**MYSM1 – Deubiquitinase MYSM1 in Homo sapiens**

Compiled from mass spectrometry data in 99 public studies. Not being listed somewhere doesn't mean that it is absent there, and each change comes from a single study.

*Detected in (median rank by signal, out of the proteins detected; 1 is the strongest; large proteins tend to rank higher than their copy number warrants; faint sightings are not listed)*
germinal vesicle oocytes  no. 1700 of 6000 (1 study)
2-cell embryo  no. 1700 of 6100 (1 study)
MD55A3 cells  no. 2400 of 7700 (1 study)
KBM-7 cells  no. 2800 of 7500 (1 study)
JJN-3 cells  no. 3500 of 8400 (1 study)
KM12C cells  no. 3300 of 6800 (1 study)
NALM-6 cells  no. 3700 of 8100 (1 study)
NCI-H929 cells  no. 3800 of 8500 (1 study)
iPSC-derived cardiomyocytes  no. 3800 of 8500 (2 studies, 3100 to 4600)
Kasumi-1 cells  no. 2800 of 4200 (1 study)
LP-1 cells  no. 3900 of 8100 (1 study)
U937 cells  no. 3700 of 7300 (1 study)
OVCAR-8 cells  no. 3400 of 6000 (1 study)
embryoid bodies  no. 3800 of 7200 (1 study)
HT-29 cells  no. 3700 of 6800 (1 study)
OCI-Ly1 cells  no. 4000 of 7900 (1 study)
KM12SM cells  no. 3700 of 6700 (1 study)
OPM-2 cells  no. 4100 of 8100 (1 study)
HEK293T cells  no. 4300 of 8500 (7 studies, 2000 to 6500)
iPSC-derived macrophages  no. 4500 of 9100 (1 study)
THP-1 macrophages (Homo sapiens with Vaccinia virus)  no. 4000 of 7200 (1 study)
THP-1 macrophages  no. 4000 of 7100 (1 study)
MM.1S cells  no. 4500 of 8300 (1 study)
K562 cells  no. 4300 of 7600 (4 studies, 3800 to 4800)
Jurkat cells  no. 4400 of 7700 (3 studies, 3800 to 4400)
SW620 cells  no. 4100 of 6800 (1 study)
HT-1080 cells  no. 4700 of 8900 (1 study)
MDA-MB-468 cells  no. 4700 of 8800 (2 studies, 4000 to 5400)
HEK293 cells  no. 4600 of 8500 (10 studies, middle half 3800 to 5200)
trophectoderm-like cells  no. 4700 of 8600 (1 study)
induced pluripotent stem cells  no. 4500 of 7900 (9 studies, middle half 4100 to 4800)
A375 cells  no. 4900 of 9000 (1 study)
SEM cells  no. 4600 of 8100 (1 study)
RKO cells  no. 4400 of 7100 (2 studies, 4300 to 4400)
U2OS cells  no. 4700 of 8000 (1 study)
embryonic stem cells  no. 4800 of 8100 (4 studies, 3700 to 5600)
HCT116 cells  no. 5000 of 8800 (4 studies, 4100 to 5700)
Flp-In T-REx 293 cells  no. 4900 of 8300 (1 study)
colon goblet cells  no. 4500 of 6800 (1 study)
KCNR cells  no. 5100 of 8700 (1 study)
MIA PaCa-2 cells  no. 4600 of 7000 (1 study)
Flp-In 293 cells  no. 4900 of 7700 (1 study)
KM12 cells  no. 4600 of 6700 (1 study)
CD34+ hematopoietic stem/progenitor cells  no. 4700 of 7000 (1 study)
1321N1 cells  no. 5900 of 11000 (1 study)
HAP1 cells  no. 4800 of 7100 (1 study)
T-ALL cells  no. 5000 of 7500 (1 study)
SUM159PT cells  no. 5000 of 7200 (1 study)
OVCAR-3 cells  no. 5000 of 7300 (1 study)
CD4+ T cells  no. 5200 of 7700 (2 studies, 5000 to 5400)
mesenchymal stem cells  no. 5200 of 7500 (1 study)
prostate cancer cells  no. 6000 of 9600 (1 study)
Huh7 cells  no. 6800 of 11000 (1 study)
foreskin fibroblasts  no. 6200 of 9000 (1 study)
Mast97 cells  no. 6100 of 8700 (1 study)
MDA-MB-231 cells  no. 6300 of 9400 (1 study)
LS180 cells  no. 6900 of 11000 (1 study)
SK-MEL-28 cells  no. 7400 of 11000 (1 study)

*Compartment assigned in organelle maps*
nucleus  NCI-H1568 cells, NCI-H1975 cells, NCI-H2009 cells, NCI-H727 cells, HEK293 cells, iNeurons
nucleosol  HCC827 cells, MCF7 cells

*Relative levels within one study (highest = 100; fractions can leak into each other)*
HCC1187 cells 100, HCC70 cells 96, SK-BR-3 cells 83, HCC1937 cells 66, down to BT-549 cells 56
induced pluripotent stem cells 100, embryoid bodies 40, foreskin fibroblasts 15
induced pluripotent stem cells 100, HT-29 cells 37, RKO cells 25
embryonic stem cells 100, embryoid bodies 77, foreskin fibroblasts 54
fractions of neural stem cells: nucleus 100, whole 27, cytosol 26

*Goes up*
MG132 vs DMSO in complete medium — human HEK293T cells — 2-fold (n=4)
MG132 vs DMSO in cysteine-free medium — human HEK293T cells — 2.2-fold (n=4)
Torin2 (24 h) vs DMSO — human HMC3 microglial cells — 2.3-fold (n=3)
iPSC 201B7 vs parental dermal fibroblasts — human induced pluripotent stem cells 201B7 vs human dermal fibroblasts HDF1388 in culture — quantified only in iPSC (n=3)
day 4 of differentiation vs day 0 iPSCs — human Ff-I01 iPSCs differentiated into hepatocyte-like cells in 2D culture — 1.7-fold (n=2)
5 uM brequinar (7 days) vs DMSO — human PaTu-8902 pancreatic cancer cells — 1.4-fold (n=3)

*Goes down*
cortical organoids (IDMA medium) vs undifferentiated iPSCs — 10-week cortical organoids differentiated from human induced pluripotent stem cells vs human induced pluripotent stem cells (UCLiOO017-A-1 line) — quantified only in iPSC (n=3)
embryoid bodies vs iPSCs — embryoid bodies differentiated from human hi12 iPSCs vs human hi12 induced pluripotent stem cells — 2.5-fold (n=3)
embryoid body differentiation vs undifferentiated stem cells — embryoid bodies differentiated from human HS980 embryonic stem cells vs human HS980 embryonic stem cells — 1.6-fold (n=3)
DMAG-17 (3 days) vs untreated — proliferative early-passage human IMR90 lung fibroblasts — quantified only in untreated (n=3)
day 1 vs day 0 of neuronal differentiation — H9 human embryonic stem cells differentiating into induced neurons by NGN2 induction — 1.6-fold (n=2)
day 2 vs day 0 of neuronal differentiation — H9 human embryonic stem cells differentiating into induced neurons by NGN2 induction — 1.9-fold (n=2)
day 4 vs day 0 of neuronal differentiation — H9 human embryonic stem cells differentiating into induced neurons by NGN2 induction — 2.3-fold (n=2)
day 6 vs day 0 of neuronal differentiation — H9 human embryonic stem cells differentiating into induced neurons by NGN2 induction — 2.8-fold (n=2); this study has 3 more such comparisons
day 7 of neuronal induction vs undifferentiated iPSCs — human iPSC-derived cells carrying doxycycline-inducible NGN2, cultured feeder-free — 1.8-fold (n=3)
day 14 of neuronal induction vs undifferentiated iPSCs — human iPSC-derived cells carrying doxycycline-inducible NGN2, cultured feeder-free — 3.3-fold (n=3)
iPSC-derived endothelial cells (day 21) vs undifferentiated iPSCs — human iPSC-derived endothelial cells vs human induced pluripotent stem cells — 2.8-fold (n=3)
day 3 of neuronal differentiation vs undifferentiated iPSCs — human KOLF2.1J iPSCs differentiated into neurons in culture — 2.9-fold (n=5)
day 10 of neuronal differentiation vs undifferentiated iPSCs — human KOLF2.1J iPSCs differentiated into neurons in culture — 7-fold (n=5)
day 14 of neuronal differentiation vs undifferentiated iPSCs — human KOLF2.1J iPSCs differentiated into neurons in culture — 10-fold (n=5)
day 21 of neuronal differentiation vs undifferentiated iPSCs — human KOLF2.1J iPSCs differentiated into neurons in culture — 8-fold (n=5)
day 28 of neuronal differentiation vs undifferentiated iPSCs — human KOLF2.1J iPSCs differentiated into neurons in culture — 7-fold (n=5)
day 3 vs day 0 of doxycycline-induced NGN3 differentiation — human NGN3-inducible iPSC-derived neurons (NGN3m line) differentiated in culture — quantified only in Day 0 (n=3)
day 5 vs day 0 of doxycycline-induced NGN3 differentiation — human NGN3-inducible iPSC-derived neurons (NGN3m line) differentiated in culture — quantified only in Day 0 (n=3)
day 17 of differentiation vs day 0 iPSCs — human Ff-I01 iPSCs differentiated into hepatocyte-like cells in 2D culture — 3.6-fold (n=2)
chronic BRAF-inhibitor resistant vs parental, both DMSO-treated — human K029A melanoma cells — 1.4-fold (n=3)
heat shock (0 h recovery) vs mock shock — NP-40-soluble proteins of human K562 cells — 1.6-fold (n=3)
doxycycline-induced CDS2 knockout vs DMSO vehicle — human OMM2.5 uveal melanoma cells expressing Cas9 with a doxycycline-inducible CDS2 sgRNA — 1.4-fold (n=3)
ATG9A knockout vs sgGAL4 control — human OVCAR-8 ovarian cancer cells — 2.1-fold (n=3)
RMC-7977 (168 h) vs DMSO — human PANC-1 pancreatic cancer cells — 1.6-fold (n=3)
differentiation for 10 days vs undifferentiated, wild type — human SH-SY5Y neuroblastoma cells — 2.3-fold (n=3)
8 days vs 0 min of differentiation — human pluripotent stem cells differentiating into cerebral organoids — 1.6-fold (n=4)
2% DMSO vs N2B27 medium without DMSO — human naive pluripotent stem cells differentiated in 2D culture toward trophectoderm — 2.9-fold

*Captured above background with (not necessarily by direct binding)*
ZNF746 miniTurbo pull-down (DMSO) vs NLS-miniTurbo control — streptavidin pull-downs of biotinylated proteins from human HEK293T cells expressing miniTurbo fusions — quantified only in ZNF746 DMSO (n=3)
TurboID-Δ40p53α pull-down vs TurboID alone — streptavidin pull-downs from human U2OS Flp-In T-REx cells expressing TurboID fusions, induced with tetracycline for 24 h — quantified only in Δ40p53α (n=3)

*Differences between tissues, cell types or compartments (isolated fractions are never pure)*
nucleus vs cytosol, resting cells — Homo sapiens CD4+ T cells — 5-fold higher (n=3)
fibroblasts vs iPSCs — Homo sapiens — 6.6-fold lower (n=3)
foreskin fibroblasts vs H9 embryonic stem cells — Homo sapiens — 1.8-fold lower (n=3)
HT-29 cells vs iPSCs — Homo sapiens — 2.6-fold lower (n=3)
nucleus vs whole cell input — human neural stem cells — 3.5-fold higher (n=4)
nucleus vs cytosol — human neural stem cells — 3.8-fold higher (n=4)
RKO cells vs iPSCs — Homo sapiens — 4-fold lower (n=3)

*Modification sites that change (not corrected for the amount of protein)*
K213 acetylation (Q5VVJ2): KANSL2 knockout vs wild type — human JJN3 multiple myeloma cells — 1.5-fold lower (n=4)
S110 phosphorylation (Q5VVJ2): Salmonella infection (30 min) vs uninfected — human HCT116 cells — 2-fold lower (n=3)
S110 phosphorylation (Q5VVJ2): Salmonella infection (2 h) vs uninfected — human HCT116 cells — 2-fold lower (n=3)
S110 phosphorylation (Q5VVJ2): 4 days vs 0 min of differentiation — human pluripotent stem cells differentiating into cerebral organoids — 1.3-fold lower (n=4)
S110 phosphorylation (Q5VVJ2): 8 days vs 0 min of differentiation — human pluripotent stem cells differentiating into cerebral organoids — 1.9-fold lower (n=4)
S218 phosphorylation (Q5VVJ2): 8 days vs 0 min of differentiation — human pluripotent stem cells differentiating into cerebral organoids — 1.3-fold lower (n=4)
S340 phosphorylation (Q5VVJ2): cisplatin for 24 h vs untreated, V5 control cells — human OVCAR5 ovarian cancer cells — 1.6-fold lower (n=4)
S340 phosphorylation (Q5VVJ2): cisplatin for 24 h vs untreated, V5-CT45 cells — human OVCAR5 ovarian cancer cells — 2.6-fold lower (n=4)
S340 phosphorylation (Q5VVJ2): 8 days vs 0 min of differentiation — human pluripotent stem cells differentiating into cerebral organoids — 1.5-fold lower (n=4)
S40 phosphorylation (Q5VVJ2): DYRK1A(WT)-SFB overexpression vs parental — human RPE-1 retinal pigment epithelial cells — 1.9-fold lower (n=4)
S40 phosphorylation (Q5VVJ2): kinase-dead DYRK1A(K188R)-SFB vs wild-type DYRK1A-SFB overexpression — human RPE-1 retinal pigment epithelial cells — 1.7-fold higher (n=4)